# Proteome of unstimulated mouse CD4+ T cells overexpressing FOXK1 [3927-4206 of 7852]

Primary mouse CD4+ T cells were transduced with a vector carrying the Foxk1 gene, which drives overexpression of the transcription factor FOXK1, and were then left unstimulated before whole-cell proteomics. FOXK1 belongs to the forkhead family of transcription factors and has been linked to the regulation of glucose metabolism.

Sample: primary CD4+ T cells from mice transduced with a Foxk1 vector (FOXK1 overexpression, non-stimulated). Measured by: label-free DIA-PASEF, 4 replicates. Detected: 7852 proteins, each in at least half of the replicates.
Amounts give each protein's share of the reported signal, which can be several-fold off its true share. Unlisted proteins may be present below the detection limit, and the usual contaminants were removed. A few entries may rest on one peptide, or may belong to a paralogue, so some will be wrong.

DnaJ homolog subfamily C member 17 (Dnajc17): 31 ppm; Glutamine amidotransferase-like class 1 domain-containing protein 1 (Gatd1): 31 ppm; Supervillin (Svil): 31 ppm; Iron-sulfur cluster assembly enzyme ISCU (Iscu): 31 ppm; Protein diaphanous homolog 3 (Diaph3): 31 ppm; Coiled-coil domain-containing protein 137 (Ccdc137): 31 ppm; Tyrosyl-DNA phosphodiesterase 1 (Tdp1): 31 ppm; MIA SH3 domain ER export factor 2 (Mia2): 31 ppm.
GTP-binding protein Rheb (Rheb): 31 ppm; Mitochondrial import inner membrane translocase subunit TIM14 (Dnajc19): 31 ppm; GDH/6PGL endoplasmic bifunctional protein (H6pd): 31 ppm; eEF1A lysine and N-terminal methyltransferase (Mettl13): 31 ppm; Interleukin-1 receptor-associated kinase 4 (Irak4): 31 ppm; Rab3 GTPase-activating protein catalytic subunit (Rab3gap1): 31 ppm; Thioredoxin-interacting protein (Txnip): 31 ppm; DNA polymerase eta (Polh): 31 ppm.
E3 ubiquitin-protein ligase UHRF2 (Uhrf2): 31 ppm; Lipase maturation factor 2 (Lmf2): 31 ppm; Sialidase-1 (Neu1): 31 ppm; Regulation of nuclear pre-mRNA domain-containing protein 1A (Rprd1a): 31 ppm; Small ribosomal subunit protein bS18m (Mrps18c): 31 ppm; Reticulophagy regulator 3 (Retreg3): 31 ppm; Mitochondrial potassium channel (Ccdc51): 31 ppm; Cell division cycle protein 20 homolog (Cdc20): 31 ppm.
Bromodomain PHD finger transcription factor (Bptf): 31 ppm; Coiled-coil domain-containing protein 22 (Ccdc22): 31 ppm; Ankyrin repeat and KH domain containing 1 (Ankhd1): 31 ppm; Secernin-2 (Scrn2): 30 ppm; Armadillo repeat-containing protein 1 (Armc1): 30 ppm; Activated leukocyte cell adhesion molecule (Alcam): 30 ppm; Tripartite motif-containing 56 (Trim56): 30 ppm; Pre-mRNA-splicing factor SYF2 (Syf2): 30 ppm.
Vacuolar protein sorting-associated protein 51 homolog (Vps51): 30 ppm; Flavin reductase (NADPH) (Blvrb): 30 ppm; Lipid scramblase CLPTM1L (Clptm1l): 30 ppm; Queuine tRNA-ribosyltransferase accessory subunit 2 (Qtrt2): 30 ppm; Uncharacterized protein CXorf38 homolog (Q8C5K5): 30 ppm; Glutathione peroxidase 7 (Gpx7): 30 ppm; Zinc transporter 7 (Slc30a7): 30 ppm; Transmembrane protein 131 (Tmem131): 30 ppm.
LPS-responsive beige-like anchor (Lrba): 30 ppm; Exocyst complex component 7 (Exoc7): 30 ppm; Renin receptor (Atp6ap2): 30 ppm; Eukaryotic translation initiation factor 4 gamma, 3 (Eif4g3): 30 ppm; Golgi-associated PDZ and coiled-coil motif-containing protein (Gopc): 30 ppm; Ubiquitin-conjugating enzyme E2 variant 3 (Uevld): 30 ppm; S1 RNA-binding domain-containing protein 1 (Srbd1): 30 ppm; Endonuclease domain-containing 1 protein (Endod1): 30 ppm.
VPS35 endosomal protein-sorting factor-like (Vps35l): 30 ppm; Synaptic vesicle membrane protein VAT-1 homolog (Vat1): 30 ppm; Aldo-keto reductase family 1 member C18 (Akr1c18): 30 ppm; TNF receptor-associated factor 2 (Traf2): 30 ppm; Sphingolipid delta(4)-desaturase DES1 (Degs1): 30 ppm; Ribosome-recycling factor, mitochondrial (Mrrf): 30 ppm; NADH dehydrogenase [ubiquinone] 1 beta subcomplex subunit 6 (Ndufb6): 30 ppm; Peroxisomal membrane protein 11B (Pex11b): 30 ppm.
Chromodomain-helicase-DNA-binding protein 2 (Chd2): 30 ppm; SPRY domain-containing protein 4 (Spryd4): 30 ppm; 45 kDa calcium-binding protein (Sdf4): 30 ppm; Retinitis pigmentosa 9 protein homolog (rp9): 30 ppm; General transcription factor 3C polypeptide 5 (Gtf3c5): 30 ppm; Vacuolar protein sorting-associated protein 52 homolog (Vps52): 30 ppm; Unconventional prefoldin RPB5 interactor (Uri1): 30 ppm; Fatty acid CoA ligase Acsl3 (Acsl3): 30 ppm.
E3 ubiquitin-protein ligase ARIH2 (Arih2): 30 ppm; Ubiquitin conjugation factor E4 (Ube4a): 30 ppm; Vitamin K-dependent protein S (Pros1): 30 ppm; Heparan-alpha-glucosaminide N-acetyltransferase (Hgsnat): 30 ppm; Large ribosomal subunit protein mL63 (Mrpl57): 30 ppm; SUZ RNA-binding domain-containing (Szrd1): 30 ppm; Gamma-enolase (Eno2): 30 ppm; YEATS domain-containing protein 4 (Yeats4): 30 ppm.
Zinc finger and BTB domain-containing protein 7B (Zbtb7b): 30 ppm; BMP-2-inducible protein kinase (Bmp2k): 30 ppm; Translation initiation factor IF-2, mitochondrial (Mtif2): 30 ppm; P-selectin glycoprotein ligand 1 (Selplg): 30 ppm; Tetratricopeptide repeat protein 9C (Ttc9c): 30 ppm; Zinc finger protein 592 (Znf592): 30 ppm; Rab GTPase-activating protein 1 (Rabgap1): 30 ppm; 40S small subunit processome assembly factor 1 (Fsaf1): 30 ppm.
Probable tRNA(His) guanylyltransferase (Thg1l): 30 ppm; Quinone oxidoreductase (Cryz): 30 ppm; CDC42 small effector protein 2 (Cdc42se2): 30 ppm; Serine/threonine-protein kinase BRSK2 (Brsk2): 30 ppm; Ran-binding protein 9 (Ranbp9): 30 ppm; Protein YIF1B (Yif1b): 30 ppm; Centromere protein Q (Cenpq): 30 ppm; PHD finger protein 10 (Phf10): 30 ppm.
Nuclear nucleic acid-binding protein C1D (C1d): 30 ppm; Tetraspanin-31 (Tspan31): 30 ppm; rRNA-processing protein UTP23 homolog (Utp23): 30 ppm; Pyruvate carboxylase, mitochondrial (Pc): 30 ppm; Transcription initiation factor TFIID subunit 6 (Taf6): 30 ppm; Ubiquitin-like modifier-activating enzyme 5 (Uba5): 30 ppm; WD repeat-containing protein 44 (Wdr44): 30 ppm; Mitochondrial import inner membrane translocase subunit Tim21 (Timm21): 30 ppm.
N-acetyltransferase ESCO2 (Esco2): 30 ppm; Presenilin-associated rhomboid-like protein, mitochondrial (Parl): 30 ppm; MICOS complex subunit Mic25 (Chchd6): 30 ppm; Protein FAM169B (Fam169b): 30 ppm; Normal mucosa of esophagus-specific gene 1 protein (Nmes1): 30 ppm; Mitochondrial import inner membrane translocase subunit Tim17-A (Timm17a): 30 ppm; Pogo transposable element with ZNF domain (Pogz): 30 ppm; AT-rich interactive domain-containing protein 2 (Arid2): 30 ppm.
Small ribosomal subunit protein uS12m (Mrps12): 29 ppm; Protein MCM10 homolog (Mcm10): 29 ppm; Leucine-rich repeat and WD repeat-containing protein 1 (LRWD1): 29 ppm; Protein MMS22-like (Mms22l): 29 ppm; Origin recognition complex subunit 2 (Orc2): 29 ppm; TraB domain-containing protein (Trabd): 29 ppm; Leucine zipper transcription factor-like protein 1 (Lztfl1): 29 ppm; NADH dehydrogenase [ubiquinone] 1 alpha subcomplex subunit 1 (Ndufa1): 29 ppm.
tRNA-specific adenosine deaminase 2 (Adat2): 29 ppm; Histone acetyltransferase KAT8 (Kat8): 29 ppm; Endonuclease G, mitochondrial (Endog): 29 ppm; Regulator of microtubule dynamics protein 3 (Rmdn3): 29 ppm; Medium-chain acyl-CoA ligase ACSF2, mitochondrial (Acsf2): 29 ppm; Alpha-ketoglutarate-dependent dioxygenase alkB homolog 3 (Alkbh3): 29 ppm; Exocyst complex component 8 (Exoc8): 29 ppm; ATP-dependent RNA helicase DHX33 (Dhx33): 29 ppm.
Histone-lysine N-methyltransferase SETD1A (Setd1a): 29 ppm; Src kinase-associated phosphoprotein 2 (Skap2): 29 ppm; Integrator complex assembly factor WDR73 (Wdr73): 29 ppm; Inositol-tetrakisphosphate 1-kinase (Itpk1): 29 ppm; PWWP domain-containing DNA repair factor 3A (Pwwp3a): 29 ppm; Proline-rich coiled-coil 2B (Prrc2b): 29 ppm; Conserved oligomeric Golgi complex subunit 8 (Cog8): 29 ppm; DNA repair endonuclease XPF (Ercc4): 29 ppm.
E3 ubiquitin-protein ligase listerin (Ltn1): 29 ppm; Peroxisomal acyl-coenzyme A oxidase 3 (Acox3): 29 ppm; Solute carrier family 35 member E1 (Slc35e1): 29 ppm; Pentatricopeptide repeat-containing protein 2, mitochondrial (Ptcd2): 29 ppm; DENN domain-containing protein 11 (Dennd11): 29 ppm; Heat shock 70 kDa protein 4L (Hspa4l): 29 ppm; Protein zwilch (Zwilch): 29 ppm; Beta-arrestin-1 (Arrb1): 29 ppm.
Protein FMC1 homolog (Fmc1): 29 ppm; UPF0461 protein C5orf24 homolog (Q80X32): 29 ppm; Paroxysmal nonkinesiogenic dyskinesia (Pnkd): 29 ppm; Retinoblastoma-associated protein (Rb1): 29 ppm; Protein PAT1 homolog 1 (Patl1): 29 ppm; Maspardin (Spg21): 29 ppm; Transcription factor MafG (Mafg): 29 ppm; HAUS augmin-like complex subunit 4 (Haus4): 29 ppm.
Serine/threonine-protein kinase Chk1 (Chek1): 29 ppm; Tetratricopeptide repeat protein 7A (Ttc7a): 29 ppm; Dihydroxyacetone phosphate acyltransferase (Gnpat): 29 ppm; WASH complex subunit 5 (Washc5): 29 ppm; Lethal(3)malignant brain tumor-like protein 3 (L3mbtl3): 29 ppm; Retinal rod rhodopsin-sensitive cGMP 3',5'-cyclic phosphodiesterase subunit delta (Pde6d): 29 ppm; AT-rich interactive domain-containing protein 4A (Arid4a): 29 ppm; Neutral amino acid transporter A (Slc1a4): 29 ppm.
Glutathione S-transferase 3, mitochondrial (Mgst3): 29 ppm; Caspase-2 (Casp2): 29 ppm; Transmembrane protein 192 (Tmem192): 29 ppm; Serine/threonine-protein kinase SIK3 (Sik3): 29 ppm; Fatty-acid amide hydrolase 1 (Faah): 29 ppm; Exocyst complex component 5 (Exoc5): 29 ppm; GRIP1-associated protein 1 (Gripap1): 29 ppm; Histone deacetylase complex subunit SAP30 (Sap30): 29 ppm.
Transcription initiation factor TFIID subunit 7 (Taf7): 29 ppm; von Willebrand factor A domain-containing protein 8 (Vwa8): 29 ppm; Survival motor neuron protein (Smn1): 29 ppm; Importin-8 (Ipo8): 29 ppm; Riboflavin kinase (Rfk): 29 ppm; HEAT repeat-containing protein 6 (Heatr6): 29 ppm; STARD3 N-terminal-like protein (Stard3nl): 29 ppm; CDKN1A interacting zinc finger protein 1 (Ciz1): 29 ppm.
MAP kinase-activated protein kinase 3 (Mapkapk3): 29 ppm; Protein adenylyltransferase SelO, mitochondrial (Selenoo): 29 ppm; Integrator complex subunit 2 (Ints2): 29 ppm; Microprocessor complex subunit DGCR8 (Dgcr8): 29 ppm; Glucocorticoid modulatory element-binding protein 1 (Gmeb1): 29 ppm; Vacuolar protein sorting-associated protein 37B (Vps37b): 29 ppm; Diacylglycerol O-acyltransferase 1 (Dgat1): 29 ppm; Annexin A1 (Anxa1): 29 ppm.
Cancer-related nucleoside-triphosphatase homolog (Ntpcr): 29 ppm; Serine/threonine-protein kinase RIO1 (Riok1): 29 ppm; Conserved oligomeric Golgi complex subunit 6 (Cog6): 29 ppm; Adrenocortical dysplasia protein (Acd): 28 ppm; Protein KTI12 homolog (Kti12): 28 ppm; Bcl2-associated agonist of cell death (Bad): 28 ppm; Protein arginine N-methyltransferase 3 (Prmt3): 28 ppm; H(+)/Cl(-) exchange transporter 3 (Clcn3): 28 ppm.
mRNA decay activator protein ZFP36L2 (Zfp36l2): 28 ppm; Tetratricopeptide repeat domain 13 (Ttc13): 28 ppm; Kinesin-associated protein 3 (Kifap3): 28 ppm; Kinesin-like protein KIF3B (Kif3b): 28 ppm; Zinc finger protein 280D (Zfp280d): 28 ppm; SWI/SNF-related matrix-associated actin-dependent regulator of chromatin subfamily A member 2 (Smarca2): 28 ppm; Zinc finger protein 668 (Znf668): 28 ppm; tRNA (guanine(26)-N(2))-dimethyltransferase (Trmt1): 28 ppm.
Iron-sulfur cluster co-chaperone protein HscB (Hscb): 28 ppm; Protein O-glucosyltransferase 1 (Poglut1): 28 ppm; Signal transducing adapter molecule 2 (Stam2): 28 ppm; EKC/KEOPS complex subunit Lage3 (Lage3): 28 ppm; Phosphatidylinositol 3-kinase catalytic subunit type 3 (Pik3c3): 28 ppm; Transmembrane anterior posterior transformation protein 1 (Tapt1): 28 ppm; E3 ubiquitin-protein ligase RAD18 (Rad18): 28 ppm; NAD-dependent protein deacetylase sirtuin-1 (Sirt1): 28 ppm.
Polypeptide N-acetylgalactosaminyltransferase 12 (Galnt12): 28 ppm; AMSH-like protease (Stambpl1): 28 ppm; Transcription factor ETV6 (Etv6): 28 ppm; BCL2/adenovirus E1B 19 kDa protein-interacting protein 3 (Bnip3): 28 ppm; Programmed cell death protein 1 (Pdcd1): 28 ppm; Intraflagellar transport protein 25 homolog (Ift25): 28 ppm; Cellular retinoic acid-binding protein 2 (Crabp2): 28 ppm; C-Jun-amino-terminal kinase-interacting protein 4 (Spag9): 28 ppm.
Anion exchange protein 2 (Slc4a2): 28 ppm; ATP-dependent DNA helicase DDX31 (Ddx31): 28 ppm; Mitochondrial ribosome-associated GTPase 1 (Mtg1): 28 ppm; NADH-cytochrome b5 reductase 1 (Cyb5r1): 28 ppm; Mis18-binding protein 1 (Mis18bp1): 28 ppm; DENN domain-containing protein 1A (Dennd1a): 28 ppm; Putative P2Y purinoceptor 10 (P2ry10): 28 ppm; DNA-directed RNA polymerase II subunit RPB4 (Polr2d): 28 ppm.
Tissue alpha-L-fucosidase (Fuca1): 28 ppm; Hemogen (Hemgn): 28 ppm; Protein MON2 homolog (Mon2): 28 ppm; Syntaxin-18 (Stx18): 28 ppm; HAUS augmin-like complex subunit 5 (Haus5): 28 ppm; Protein N-terminal glutamine amidohydrolase (Ntaq1): 28 ppm; Protein numb homolog (Numb): 28 ppm; N-terminal kinase-like protein (Scyl1): 28 ppm.
Vesicle transport protein USE1 (Use1): 28 ppm; Vacuolar fusion protein CCZ1 homolog (Ccz1): 28 ppm; Peroxisomal membrane protein PEX16 (Pex16): 28 ppm; Polypeptide N-acetylgalactosaminyltransferase 2 (Galnt2): 28 ppm; Signal peptide peptidase-like 2A (Sppl2a): 28 ppm; NADH dehydrogenase [ubiquinone] 1 alpha subcomplex assembly factor 4 (Ndufaf4): 28 ppm; Sterile alpha motif domain-containing protein 1 (Samd1): 28 ppm; Zinc finger protein 106 (Zfp106): 28 ppm.
NF-kappaB repressing factor (Nkrf): 28 ppm; Intraflagellar transport protein 27 homolog (Ift27): 28 ppm; Adapter molecule crk (Crk): 28 ppm; Nuclear receptor coactivator 2 (Ncoa2): 28 ppm; Brain acid soluble protein 1 (Basp1): 28 ppm; Histone lysine acetyltransferase CREBBP (Crebbp): 28 ppm; Complex I assembly factor TMEM126B, mitochondrial (Tmem126b): 28 ppm; DNA topoisomerase 3-beta-1 (Top3b): 28 ppm.
Leucine rich repeat (in FLII) interacting protein 2 (Lrrfip2): 28 ppm; Tetraspanin-13 (Tspan13): 28 ppm; RCR-type E3 ubiquitin transferase (Mycbp2): 28 ppm; Cytidine monophosphate-N-acetylneuraminic acid hydroxylase (Cmah): 28 ppm; Coiled-coil domain-containing protein 134 (Ccdc134): 28 ppm; Rab9 effector protein with kelch motifs (Rabepk): 28 ppm; AN1-type zinc finger protein 2B (Zfand2b): 28 ppm; Periphilin-1 (Pphln1): 28 ppm.
ESF1 homolog (Esf1): 28 ppm; Xyloside xylosyltransferase 1 (Xxylt1): 28 ppm; Adenylosuccinate synthetase isozyme 1 (Adss1): 28 ppm; Ubiquitin-conjugating enzyme E2 D1 (Ube2d1): 28 ppm; Uracil phosphoribosyltransferase homolog (Uprt): 28 ppm; Galactose-1-phosphate uridylyltransferase (Galt): 28 ppm; Cyclin-dependent kinase 17 (Cdk17): 28 ppm; Protein arginine methyltransferase NDUFAF7, mitochondrial (Ndufaf7): 28 ppm.
Oxaloacetate tautomerase Fahd2a, mitochondrial (Fahd2a): 28 ppm; Double-stranded RNA-specific adenosine deaminase (Adar): 28 ppm; Protein unc-45 homolog A (Unc45a): 28 ppm; CCR4-NOT transcription complex subunit 6-like (Cnot6l): 28 ppm; Expressed sequence AU041133 (AU041133): 28 ppm, found in 2 of 4; Proline/serine-rich coiled-coil protein 1 (Psrc1): 28 ppm; Lipoma-preferred partner homolog (Lpp): 27 ppm; Receptor-type tyrosine-protein phosphatase alpha (Ptpra): 27 ppm.
G patch domain-containing protein 8 (Gpatch8): 27 ppm; 2-5A-dependent ribonuclease (Rnasel): 27 ppm; MIA SH3 domain ER export factor 3 (Mia3): 27 ppm; Cytosolic Fe-S cluster assembly factor NUBP1 (Nubp1): 27 ppm; Unconventional myosin-Va (Myo5a): 27 ppm; Oxysterol-binding protein (Osbpl7): 27 ppm; PITH domain-containing protein 1 (Pithd1): 27 ppm; Phosphatidylinositol-3,5-bisphosphate 3-phosphatase MTMR6 (Mtmr6): 27 ppm.
Kinesin-like protein KIF18B (Kif18b): 27 ppm; Crystallin beta-gamma domain containing 1 (Crybg1): 27 ppm; FAD-linked sulfhydryl oxidase ALR (Gfer): 27 ppm; Ubiquitin-conjugating enzyme E2J 1 (Ube2j1): 27 ppm; Guanylate-binding protein 3 (Gbp3): 27 ppm; Chloride channel CLIC-like protein 1 (Clcc1): 27 ppm; Rab-like protein 6 (Rabl6): 27 ppm; Arf-GAP with Rho-GAP domain, ANK repeat and PH domain-containing protein 1 (Arap1): 27 ppm.